## CAR 22:6

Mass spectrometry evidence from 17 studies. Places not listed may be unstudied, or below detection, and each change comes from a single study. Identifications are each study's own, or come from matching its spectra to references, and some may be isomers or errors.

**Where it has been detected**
- blood plasma (Homo sapiens); 3 studies
- hypothalamus (Mus musculus); 3 studies
- blood plasma (Mus musculus); 2 studies
- basal ganglia (Mus musculus); 2 studies
- cerebellum (Mus musculus); 2 studies
- cerebral cortex (Mus musculus); 2 studies
- hippocampus (Mus musculus); 2 studies
- medulla (Mus musculus); 2 studies
- midbrain (Mus musculus); 2 studies
- olfactory bulb (Mus musculus); 2 studies
- pons (Mus musculus); 2 studies
- thalamus (Mus musculus); 2 studies
- lung (Mus musculus); 2 studies
- skeletal muscle (Danio rerio); 1 study
- subcutaneous adipose tissue (Homo sapiens); 1 study
- visceral adipose tissue (Homo sapiens); 1 study
- juvenile whole animal (Metacarcinus magister); 1 study
- adrenal gland (Mus musculus); 1 study
- brown adipose tissue (Mus musculus); 1 study
- eye (Mus musculus); 1 study
- kidney (Mus musculus); 1 study
- skeletal muscle (Mus musculus); 1 study
- testis (Mus musculus); 1 study
- nucleus accumbens (Mus musculus); 1 study
- feces (Mus musculus); 1 study
- skeletal muscle (tibialis anterior) (Mus musculus); 1 study
- skeletal muscle (upper arm) (Mus musculus); 1 study
- retina (Mus musculus); 1 study
- ear skin (Mus musculus); 1 study
- liver (Mus musculus); 1 study
- liver tumor (Mus musculus); 1 study
- hippocampus (Rattus norvegicus); 1 study

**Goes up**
- Spade vs wild type at 10 weeks — ear skin of mice at 10 weeks of age — 2.5× (n=3)

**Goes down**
- high-fat diet vs normal chow — blood plasma of adult male C57BL/6J mice — 2.3× (n=6)

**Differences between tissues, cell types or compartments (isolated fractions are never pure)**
- cerebellum vs cerebral cortex — brain regions of 92-week-old wild-type C57BL/6N mice — 1.5× higher (n=16)
- olfactory bulb vs cerebral cortex — brain regions of 92-week-old wild-type C57BL/6N mice — 1.7× higher (n=15)